# Homo sapiens B2R815 (cDNA, FLJ93695, highly similar to Homo sapiens serpin peptidase inhibitor, clade A (alpha-1 antiproteinase, antitrypsin), member 4 (SERPINA4), mRNA)

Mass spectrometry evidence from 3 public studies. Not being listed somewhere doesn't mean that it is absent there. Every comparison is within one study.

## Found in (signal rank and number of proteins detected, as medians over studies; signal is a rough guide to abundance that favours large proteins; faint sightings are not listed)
kidney perfusate; #100 of 310 (1 study)
mitral valve; #300 of 780 (1 study)
craniopharyngioma; #2800 of 5300 (1 study)